PEP5 E3 ubiquitin-protein ligase PEP5 in Saccharomyces cerevisiae

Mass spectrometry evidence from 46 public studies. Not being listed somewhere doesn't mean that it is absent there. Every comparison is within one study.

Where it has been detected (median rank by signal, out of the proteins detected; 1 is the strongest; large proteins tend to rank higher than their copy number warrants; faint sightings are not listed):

  cultured cells: #2000 of 3800 (36 studies, middle half 1800 to 2200)

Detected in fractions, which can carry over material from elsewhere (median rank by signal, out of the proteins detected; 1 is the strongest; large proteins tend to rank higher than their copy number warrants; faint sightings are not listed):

  cultured cells, vacuoles: #210 of 1600 (4 studies, 160 to 480)
  cultured cells, vacuolar membrane: #350 of 2600 (1 study)
  cultured cells, crude membranes: #560 of 3500 (1 study)
  cultured cells, carbonate-washed membranes: #680 of 2900 (1 study)
  cultured cells, chromatin: #1100 of 4600 (1 study)

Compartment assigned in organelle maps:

  endosome: yeast cells
  vacuole: yeast cells

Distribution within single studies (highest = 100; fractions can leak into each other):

  fractions of cultured cells: crude membranes 100, carbonate-washed membranes 87, ER membranes, Rtn1 immunoisolation 76, whole 46
  fractions of cultured cells: 6,000 g pellet 100, 12,000 g pellet 64, 3,000 g pellet 55, 24,000 g pellet 42, down to cytosol 1

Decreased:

  desiccated and rehydrated soluble fraction vs total lysate — clarified lysate of Saccharomyces cerevisiae BY4742 cells from log-phase culture — 1.9x (n=3)

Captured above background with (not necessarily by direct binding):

  GFP-Psf2 pull-down vs untagged control, S phase — anti-GFP pull-downs from Saccharomyces cerevisiae cells — 3.3x (n=3)

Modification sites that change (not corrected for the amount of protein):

  T608 phosphorylation (P12868): nitrogen starvation vs exponential growth, wild type — Saccharomyces cerevisiae wild-type cells grown in synthetic dextrose complete medium — 6.5x lower (n=6)